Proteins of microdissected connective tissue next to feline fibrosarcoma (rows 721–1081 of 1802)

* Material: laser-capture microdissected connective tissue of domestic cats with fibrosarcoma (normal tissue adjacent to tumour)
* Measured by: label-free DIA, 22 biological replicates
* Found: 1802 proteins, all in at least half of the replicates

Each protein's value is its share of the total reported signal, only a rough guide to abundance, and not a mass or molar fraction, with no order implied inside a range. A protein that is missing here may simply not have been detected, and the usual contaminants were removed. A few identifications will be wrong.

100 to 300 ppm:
symbol,protein_id,description
A0A337RZW0,A0A337RZW0,FAM21/CAPZIP domain-containing protein
A0A337S0Y0,A0A337S0Y0,Sulfurtransferase
A0A337SB16,A0A337SB16,Tubulin alpha chain
A0A5F5XFV8,A0A5F5XFV8,Phosphofructokinase domain-containing protein
A0A5F5XK47,A0A5F5XK47,AHNAK nucleoprotein 2
A0A5F5XRM0,A0A5F5XRM0,ADF-H domain-containing protein
A0A5F5XYX3,A0A5F5XYX3,Guanine nucleotide-binding protein subunit gamma
ABAT,A0A337RYE3,"4-aminobutyrate aminotransferase, mitochondrial"
ABCD3,A0A2I2U9B6,ATP binding cassette subfamily D member 3
ABHD12,A0A5F5XN76,"Abhydrolase domain containing 12, lysophospholipase"
ACAA2,A0A337SK35,Acetyl-CoA acyltransferase 2
ACBD3,M3WPZ2,Acyl-CoA binding domain containing 3
ACO1,M3VWD8,Aconitase 1
ACO2,M3WP87,"Aconitate hydratase, mitochondrial"
ACOT9,A0A2I2UZ26,Acyl-CoA thioesterase 9
ACSL1,A0A2I2UPX1,Long-chain-fatty-acid--CoA ligase
ACSS2,M3VY97,propionate--CoA ligase
ACTR3B,A0A5F5XDR5,Actin related protein 3B
AKAP12,A0A5F5XK24,A-kinase anchoring protein 12
ALAD,A0A5F5Y228,Delta-aminolevulinic acid dehydratase
ALDH2,M3X7B5,Aldehyde dehydrogenase 2 family member
ALDH3A2,A0A5F5XJL4,Aldehyde dehydrogenase
ALDH4A1,A0A337SBS8,Multifunctional fusion protein
ALDOC,A0A2I2V3I1,Fructose-bisphosphate aldolase
AMY2B,M3X5H0,Alpha-amylase
ANGPTL2,M3WA23,Angiopoietin like 2
ANKFY1,M3VY70,Ankyrin repeat and FYVE domain containing 1
ANP32A,A0A2I2UW24,Acidic leucine-rich nuclear phosphoprotein 32 family member
AP1B1,M3WY66,AP complex subunit beta
AP2A1,M3W262,AP-2 complex subunit alpha
AP2A2,A0A2I2U7G4,AP-2 complex subunit alpha
AP2B1,A0A337SAV0,AP complex subunit beta
APMAP,M3X681,Adipocyte plasma membrane-associated protein
APPL1,A0A2I2UME8,"Adaptor protein, phosphotyrosine interacting with PH domain and leucine zipper 1"
ARAP1,A0A337SRE2,"ArfGAP with RhoGAP domain, ankyrin repeat and PH domain 1"
ARHGAP1,M3WJ76,Rho GTPase activating protein 1
ARHGDIB,A0A2I2UL98,Rho GDP dissociation inhibitor beta
ASPH,A0A2I2U3C8,Aspartate beta-hydroxylase
ATG3,A0A337S864,Ubiquitin-like-conjugating enzyme ATG3
ATIC,M3WB05,Bifunctional purine biosynthesis protein ATIC
ATL3,A0A5F5XV76,Atlastin GTPase 3
ATP1A1,A0A2I2UGY1,Sodium/potassium-transporting ATPase subunit alpha
ATP2A3,A0A337SUB3,Calcium-transporting ATPase
ATP2B3,A0A2I2U0K6,Calcium-transporting ATPase
BCKDHA,M3W423,2-oxoisovalerate dehydrogenase subunit alpha
BLVRA,A0A337SNT5,Biliverdin reductase A
BTAF1,A0A337SCH5,B-TFIID TATA-box binding protein associated factor 1
C8B,A0A2I2U5W5,Complement C8 beta chain
CALD1,A0A2I2UX31,Caldesmon 1
CAND1,M3X6G0,Cullin associated and neddylation dissociated 1
CAPN2,A0A5F5XU20,Calpain 2
CCT2,M3VWY7,T-complex protein 1 subunit beta
CCT6A,M3WY56,Chaperonin containing TCP1 subunit 6A
CD34,A0A5F5Y5V1,CD34 molecule
CERS1,M3X5H9,Coatomer subunit epsilon
CHD4,M3W6N4,DNA helicase
CKAP4,A0A2I2U8E3,Cytoskeleton associated protein 4
CLIC1,M3WNY6,Chloride intracellular channel protein
CLIC4,A0A337SD38,Chloride intracellular channel protein
CLTA,A0A5F5XUC1,Clathrin light chain
CNDP2,M3W9A2,Carnosine dipeptidase 2
CNN3,A0A5F5XE95,Calponin
COL15A1,M3WGK0,Collagen type XV alpha 1 chain
COL21A1,M3WXB0,Collagen type XXI alpha 1 chain
COMMD3,M3W7C7,COMM domain-containing protein 3
COPA,M3W182,Coatomer subunit alpha
COPB2,M3VWP9,Coatomer subunit beta'
CORO1A,A0A2I2V1D6,Coronin
COX4I1,A0A2I2UY22,Cytochrome c oxidase subunit 4
COX7A2,A0A2I2V489,Cytochrome c oxidase subunit 7A2
CPB2,M3WAY1,Carboxypeptidase B2
CPXM1,M3WKR4,"Carboxypeptidase X, M14 family member 1"
CRKL,M3W544,"CRK like proto-oncogene, adaptor protein"
CRYAB,M3WT79,Alpha-crystallin A chain
CRYL1,M3W7G9,Crystallin lambda 1
CRYZ,M3XG55,Crystallin zeta
CS,M3WG68,Citrate synthase
CTSS,M3W0Q1,Cathepsin S
CTSZ,M3VVI7,cathepsin X
CYGB,A0A5F5XYE7,Cytoglobin
CYP2B6,A0A2I2UW69,Cytochrome P450 family 2 subfamily B member 6
DARS1,M3WKG0,"Aspartate--tRNA ligase, cytoplasmic"
DAZAP1,A0A2I2UII0,DAZ associated protein 1
DBN1,M3X3Z8,Drebrin 1
DBNL,A0A5F5Y1R4,Drebrin like
DCTN2,A0A337SGM4,Dynactin subunit 2
DDX17,A0A2I2U5K7,RNA helicase
DDX39B,A0A2I2U6G2,RNA helicase
DDX42,A0A337SRT6,RNA helicase
DDX6,M3WXQ4,RNA helicase
DHRS7,M3WDG4,Dehydrogenase/reductase 7
DHX15,M3WB16,RNA helicase
DSTN,A0A2I2UFE0,"Destrin, actin depolymerizing factor"
ECH1,A0A5F5XH64,Enoyl-CoA hydratase 1
ECHS1,M3WM59,"Enoyl-CoA hydratase, short chain 1"
EEF1A1,Q66RN5,Elongation factor 1-alpha 1
EEF1B2,M3WCX7,Elongation factor 1-beta
EEF1D,M3XFH0,Eukaryotic translation elongation factor 1 delta
EEF2,M3VVM1,Eukaryotic translation elongation factor 2
EFHD2,A0A337ST01,EF-hand domain family member D2
EHD1,M3X1U0,EH domain containing 1
EHD3,M3X2J9,EH domain containing 3
EHD4,M3WXE7,EH domain containing 4
EIF4A1,A0A5F5XEQ5,ATP-dependent RNA helicase
EIF4G1,M3W8E0,Eukaryotic translation initiation factor 4 gamma 1
EIF4H,M3X0P5,Eukaryotic translation initiation factor 4H
ENO1,A0A2I2UTE6,phosphopyruvate hydratase
EPB41L2,A0A337S9U6,Erythrocyte membrane protein band 4.1 like 2
EPHX1,A0A2I2UMU7,Epoxide hydrolase 1
ERMP1,M3WLK8,Endoplasmic reticulum metallopeptidase 1
ERP29,M3X8E4,Endoplasmic reticulum resident protein 29
ESYT1,M3WLH6,Extended synaptotagmin 1
ESYT2,A0A5F5XVH8,Extended synaptotagmin 2
ETFA,A0A5F5XMG6,"Electron transfer flavoprotein subunit alpha, mitochondrial"
ETFB,M3VZA6,Electron transfer flavoprotein subunit beta
ETHE1,M3X7V2,ETHE1 persulfide dioxygenase
F9,Q6SA95,Coagulation factor IX
FBLN2,M3W7U0,Fibulin 2
FBXO7,M3WC56,F-box protein 7
FERMT2,M3XAF5,FERM domain containing kindlin 2
FGL2,A0A2I2V4V4,Fibrinogen like 2
FH,M3W459,"Fumarate hydratase, mitochondrial"
FKBP10,A0A5F5XX55,peptidylprolyl isomerase
FKBP9,M3W1J5,peptidylprolyl isomerase
FLOT1,M3W869,Flotillin
FSCN1,M3WAN2,Fascin actin-bundling protein 1
G3BP1,A0A337SFA0,G3BP stress granule assembly factor 1
GANAB,M3WAD1,Glucosidase II alpha subunit
GAPDH,A0A0A0MPZ5,Glyceraldehyde-3-phosphate dehydrogenase
GARS1,M3WF28,Glycine--tRNA ligase
GATD1,A0A337SBA1,Glutamine amidotransferase class 1 domain containing 1
GBA1,M3VVL7,Glucosylceramidase
GDI1,M3WF17,Rab GDP dissociation inhibitor
GET3,M3VUU0,
GLG1,A0A5F5Y7C3,Golgi apparatus protein 1
GLOD4,A0A2I2V038,Glyoxalase domain containing 4
GLRX3,A0A337S755,Glutaredoxin 3
GNA11,A0A337S5X4,G protein subunit alpha 11
GNA13,M3X9G7,G protein subunit alpha 13
GNB1,M3WU86,G protein subunit beta 1
GOLGB1,A0A2I2UA99,Golgin B1
GOT2,M3XE42,Aspartate aminotransferase
GPD1,M3WBH7,Glycerol-3-phosphate dehydrogenase
GPD1L,M3W8W4,Glycerol-3-phosphate dehydrogenase
GPLD1,M3WEG4,Phosphatidylinositol-glycan-specific phospholipase D
GSTA4,A0A2I2URN5,glutathione transferase
GUSB,O97524,Beta-glucuronidase
H2AC1,M3XB45,Histone H2A
HADH,A0A5F5Y5E7,Hydroxyacyl-CoA dehydrogenase
HADHA,M3WLM2,enoyl-CoA hydratase
HCFC1,A0A2I2U583,Host cell factor C1
HDLBP,A0A2I2UMD6,High density lipoprotein binding protein
HEXA,M3X8Q6,Beta-hexosaminidase
HEXB,P49614,Beta-hexosaminidase subunit beta
HNMT,M3WWQ6,Histamine N-methyltransferase
HNRNPA1,M3X7W8,RRM domain-containing protein
HNRNPC,A0A337SDT4,RRM domain-containing protein
HNRNPD,A0A337SSS9,Heteroous nuclear ribonucleoprotein D
HNRNPF,M3XBR2,Heteroous nuclear ribonucleoprotein F
HNRNPR,A0A2I2UFR7,Heteroous nuclear ribonucleoprotein R
HOOK3,M3WQL1,Hook microtubule tethering protein 3
HP1BP3,M3VVF3,Heterochromatin protein 1 binding protein 3
HSD17B4,M3W9K8,Hydroxysteroid 17-beta dehydrogenase 4
HSP90AA1,A0A337S6T1,Heat shock protein 90 alpha family class A member 1
HSP90AB1,M3WC29,Histidine kinase/HSP90-like ATPase domain-containing protein
HSPA5,M3WFT4,78 kDa glucose-regulated protein
HSPD1,M3WXZ4,"60 kDa heat shock protein, mitochondrial"
HSPE1,A0A337SEI8,"10 kDa heat shock protein, mitochondrial"
HSPG2,A0A5F5Y6R8,Heparan sulfate proteoglycan 2
HYOU1,M3VW30,Hypoxia up-regulated 1
ICAM1,M3WBF1,Intercellular adhesion molecule 1
ILK,M3WMI0,Integrin-linked protein kinase
ISG15,A0A2I2UUQ0,ISG15 ubiquitin like modifier
ISLR,M3X315,Immunoglobulin superfamily containing leucine rich repeat
ITGA6,A0A2I2UVP7,Integrin subunit alpha 6
ITIH1,M3WN59,Inter-alpha-trypsin inhibitor heavy chain 1
ITIH3,M3WN60,Inter-alpha-trypsin inhibitor heavy chain 3
ITSN1,A0A2I2U1K8,Intersectin 1
KANK2,M3W322,KN motif and ankyrin repeat domains 2
KLKB1,A0A5F5XC24,Kallikrein B1
KPNB1,M3WXK0,Karyopherin subunit beta 1
LAMB1,M3W292,Laminin subunit beta 1
LAP3,A0A5F5XSP5,Cytosol aminopeptidase
LCP1,A0A2I2U572,Lymphocyte cytosolic protein 1
LMAN2,A0A5F5XQ31,"Lectin, mannose binding 2"
LMNB2,A0A5F5XEX8,Lamin B2
LOC101094108,A0A2I2U006,Nicotinamide N-methyltransferase
LRRC15,M3X588,Leucine rich repeat containing 15
LRRC47,A0A5F5XL64,Leucine rich repeat containing 47
LSM8,A0A2I2UY34,U6 snRNA-associated Sm-like protein LSm8
LUC7L3,M3WGR7,LUC7 like 3 pre-mRNA splicing factor
MAP1A,A0A2I2UR45,Microtubule associated protein 1A
MAPRE1,M3W8C8,Microtubule associated protein RP/EB family member 1
MECP2,A0A337SG34,Methyl-CpG-binding protein 2
MOB1B,A0A337SRY0,MOB kinase activator 1B
MYH3,M3W1A1,Myosin heavy chain 3
MYH9,M3VW11,Myosin heavy chain 9
MYLK2,A0A5F5XC70,Myosin light chain kinase 2
MYO1B,A0A337S544,Myosin IB
MYOF,M3WCE4,Myoferlin
NAP1L1,M3VUF4,Nucleosome assembly protein 1 like 1
NAP1L4,A0A5F5XTV1,Nucleosome assembly protein 1 like 4
NAPA,A0A5F5XMK4,NSF attachment protein alpha
NAPB,A0A337S7C8,NSF attachment protein beta
NAPRT,M3VVW4,Nicotinate phosphoribosyltransferase
NCL,M3WVY3,Nucleolin
NDRG2,M3WLJ2,Protein NDRG2
NDUFA4,A0A2I2UYZ8,NDUFA4 mitochondrial complex associated
NDUFS8,M3VZI9,"NADH dehydrogenase [ubiquinone] iron-sulfur protein 8, mitochondrial"
NFIX,M3VUU8,Nuclear factor 1
NHLRC2,M3XFF8,NHL repeat containing 2
NIBAN1,A0A2I2V573,Niban apoptosis regulator 1
NID2,A0A337SMW2,Nidogen 2
NIT2,A0A5F5Y611,Nitrilase family member 2
NME2,A0A2I2U4B5,Nucleoside diphosphate kinase
NMT1,M3W445,Glycylpeptide N-tetradecanoyltransferase
NPL,M3WR24,N-acetylneuraminate lyase
NQO2,A0A5F5XC76,N-ribosyldihydronicotinamide:quinone reductase 2
NUDT21,M3WA00,Cleavage and polyadenylation specificity factor subunit 5
NUDT5,A0A337SLJ4,Nudix hydrolase 5
NUMA1,A0A5F5Y212,Nuclear mitotic apparatus protein 1
OGDH,A0A337SRK5,oxoglutarate dehydrogenase (succinyl-transferring)
OMD,M3WGC9,Osteomodulin
OXCT1,M3W3N3,Succinyl-CoA:3-ketoacid-coenzyme A transferase
P3H3,M3W1W5,procollagen-proline 3-dioxygenase
PA2G4,M3WLH5,Proliferation-associated 2G4
PABPC1,A0A337RXS6,Polyadenylate-binding protein
PACSIN2,A0A337S9L8,Protein kinase C and casein kinase substrate in neurons 2
PAM,A0A337S9K0,Peptidylglycine alpha-amidating monooxygenase
PAPLN,A0A5F5XQL5,"Papilin, proteoglycan like sulfated glycoprotein"
PARVA,M3WEH4,Parvin alpha
PCBD1,A0A5F5XDD6,4a-hydroxytetrahydrobiopterin dehydratase
PCMT1,A0A5F5XFW9,Protein-L-isoaspartate O-methyltransferase
PCYOX1,M3WSQ5,Prenylcysteine oxidase 1
PDGFRL,M3WFY4,Platelet-derived growth factor receptor-like protein
PDHA1,M3WHU7,Pyruvate dehydrogenase E1 component subunit alpha
PDIA5,M3VVP1,Protein disulfide isomerase family A member 5
PDLIM1,M3VWL5,PDZ and LIM domain 1
PDLIM7,A0A2I2UVJ7,PDZ and LIM domain 7
PEA15,M3W179,Astrocytic phosphoprotein PEA-15
PECAM1,A0A5F5XDL5,Platelet and endothelial cell adhesion molecule 1
PEF1,A0A5F5XCK4,Penta-EF-hand domain containing 1
PFDN1,M3VWC0,Prefoldin subunit 1
PFKL,M3W043,ATP-dependent 6-phosphofructokinase
PGD,M3WKZ2,"6-phosphogluconate dehydrogenase, decarboxylating"
PGK2,M3X166,Phosphoglycerate kinase
PGLS,M3X5A5,6-phosphogluconolactonase
PGM2,M3W2Q7,Phosphoglucomutase 2
PGM5,A0A2I2UQM7,Phosphoglucomutase 5
PHB1,A8WA76,Prohibitin
PHB2,M3X4F1,Prohibitin
PKM,P11979,Pyruvate kinase PKM
PLBD2,A0A5F5XS52,Phospholipase B-like
PLIN3,M3WCR9,Perilipin
PLS3,M3WA30,Plastin 3
POLR2C,A0A2I2UWP3,RNA polymerase II subunit C
POLR2E,M3W7I2,DNA-directed RNA polymerase II subunit E
PPA1,M3WTQ9,inorganic diphosphatase
PPIA,Q8HXS3,Peptidyl-prolyl cis-trans isomerase A
PPP2R1A,M3W170,Protein phosphatase 2 scaffold subunit Aalpha
PPP3CA,A0A2I2UWL3,Serine/threonine-protein phosphatase
PPT1,M3X4P7,Palmitoyl-protein thioesterase 1
PRDX4,A0A5F5XS51,Peroxiredoxin 4
PRKAR2A,A0A337S4R1,Protein kinase cAMP-dependent type II regulatory subunit alpha
PRKAR2B,A0A2I2UL43,Protein kinase cAMP-dependent type II regulatory subunit beta
PSIP1,Q66T72,PC4 and SFRS1-interacting protein
PSMA2,M3XAA2,Proteasome subunit alpha type
PSMA4,A0A337SKX0,Proteasome subunit alpha type
PSMA5,A0A2I2UNM4,Proteasome subunit alpha type
PSMA6,M3WV20,Proteasome subunit alpha type
PSMA7,A0A5F5XRW3,Proteasome 20S subunit alpha 7
PSMB3,A0A5F5XXP6,Proteasome subunit beta
PSMB4,M3VXE9,Proteasome subunit beta
PSMC6,A0A5F5XXH4,"Proteasome 26S subunit, ATPase 6"
PTBP1,M3VW82,Polypyrimidine tract-binding protein 1
PTGES3,M3W5A8,Prostaglandin E synthase 3
PTGIS,A0A2I2UZL4,Prostacyclin synthase
PTPN11,A0A2I2UBF8,Tyrosine-protein phosphatase non-receptor type
PYGL,A0A2I2UFQ4,"Alpha-1,4 glucan phosphorylase"
QDPR,A0A337SDH4,Quinoid dihydropteridine reductase
RAB10,A0A5F5XH70,"RAB10, member RAS onco family"
RAB14,M3WTD7,Ras-related protein Rab-14
RAC2,A0A5F5XQX6,Rac family small GTPase 2
RALB,M3WYA0,RAS like proto-onco B
RAN,M3WXV4,GTP-binding nuclear protein Ran
RBM14,M3W7N2,RNA binding motif protein 14
RCN3,M3VTY8,Reticulocalbin 3
REEP5,M3WUT3,Receptor expression-enhancing protein
RHOA,M3WU80,Ras homolog family member A
RNH1,M3W7Z5,Ribonuclease inhibitor
RNPEP,M3VUS6,Arginyl aminopeptidase
ROCK2,A0A5F5XWX0,Rho-associated protein kinase 2
RPL10A,M3WHU6,Ribosomal protein
RPL12,M3WD17,60S ribosomal protein L12
RPL13A,M3WAY9,60S ribosomal protein L13a
RPL17,Q5XTY7,Large ribosomal subunit protein uL22
RPL30,M3VY11,60S ribosomal protein L30
RPL36,M3WFV3,60S ribosomal protein L36
RPL4,M3WGN8,60S ribosomal protein L4
RPL6,M3W6M1,60S ribosomal protein L6
RPLP2,M3W9K1,60S acidic ribosomal protein P2
RPN1,M3W966,Dolichyl-diphosphooligosaccharide--protein glycosyltransferase subunit 1
RPS12,A0A2I2U1K1,40S ribosomal protein S12
RPS6,M3VYQ2,40S ribosomal protein S6
RPSA,M3WY05,40S ribosomal protein SA C-terminal domain-containing protein
RRBP1,M3WEG0,Ribosome binding protein 1
RSU1,A0A5F5XMV4,Ras suppressor protein 1
RTCB,M3XE87,RNA-splicing ligase RtcB homolog
RUVBL2,M3W067,RuvB-like helicase
SAR1A,M3X5G3,Secretion associated Ras related GTPase 1A
SCARB2,M3VW08,Scavenger receptor class B member 2
SCFD1,A0A5F5XMV6,Sec1 family domain containing 1
SDHB,A0A5F5XZX4,Succinate dehydrogenase complex iron sulfur subunit B
SEC11A,M3X3W0,Signal peptidase complex catalytic subunit SEC11
SEC23A,M3WPR4,Protein transport protein SEC23
SEPTIN10,A0A5F5XJ24,Septin 10
SERPINB12,A0A2I2UMR7,Serpin family B member 12
SERPINB5,M3W9H2,Serpin B5
SERPINB6,A0A337SHW2,Serpin family B member 6
SGCD,M3WRZ6,Sarcoglycan delta
SHBG,A0A5F5XDP8,Sex hormone binding globulin
SLC25A12,A0A2I2V4I5,Solute carrier family 25 member 12
SMAP2,A0A5F5Y3R8,Small ArfGAP2
SNRNP200,A0A2I2UID1,U5 small nuclear ribonucleoprotein 200 kDa helicase
SNX2,M3WP68,Sorting nexin-2
SNX6,M3WPK1,Sorting nexin 6
SPR,A0A2I2UR05,Sepiapterin reductase
SRSF2,A0A337SID0,Serine and arginine rich splicing factor 2
SSB,M3WFE1,Small RNA binding exonuclease protection factor La
ST13,A0A2I2V252,ST13 Hsp70 interacting protein
STAB1,M3WN53,Stabilin 1
STT3A,A0A5F5XHD6,dolichyl-diphosphooligosaccharide--protein glycotransferase
STT3B,M3X7Z4,dolichyl-diphosphooligosaccharide--protein glycotransferase
SURF4,A0A337S539,Surfeit locus protein 4
SYPL1,A0A5F5Y1D6,MARVEL domain-containing protein
TBCA,A0A2I2UE83,Tubulin-specific chaperone A
TGFB1I1,M3WAI2,Transforming growth factor beta-1-induced transcript 1 protein
TMEM97,M3W9H9,Transmembrane protein 97
TNKS1BP1,A0A5F5Y0C0,FACT complex subunit SSRP1
TNS1,A0A2I2V1I8,Tensin 1
TPI1,M3X9A1,Triosephosphate isomerase
TTLL12,M3WGD7,Tubulin tyrosine ligase like 12
UBE2D3,A0A2I2U7D7,Ubiquitin conjugating enzyme E2 D3
UBE2K,A0A2I2UNS7,E2 ubiquitin-conjugating enzyme
UBR1,M3VYG9,E3 ubiquitin-protein ligase
UGGT1,M3VWB5,UDP-glucose glycoprotein glucosyltransferase 1
UGP2,M3WNV6,UTP--glucose-1-phosphate uridylyltransferase
UQCRC2,M3W8B7,Ubiquinol-cytochrome c reductase core protein 2
USP5,M3W1X0,Ubiquitin carboxyl-terminal hydrolase
UTRN,M3XFY1,Utrophin
VARS1,A0A337S2U8,Valine--tRNA ligase
VASP,M3W7Q1,Vasodilator stimulated phosphoprotein
VCP,M3VW05,Transitional endoplasmic reticulum ATPase
VDAC1,A0A2I2UXU4,Voltage dependent anion channel 1
VNN1,M3VWI5,Vanin 1
VPS16,M3VXC7,Vacuolar protein sorting-associated protein 16 homolog
VPS29,A0A337SIK8,Vacuolar protein sorting-associated protein 29
VPS51,A0A5F5Y4W0,Vacuolar protein sorting-associated protein 51 homolog
VWA1,M3WSQ2,von Willebrand factor A domain containing 1
WASHC4,A0A5F5Y027,WASH complex subunit 4
WDR1,M3WEW2,WD repeat domain 1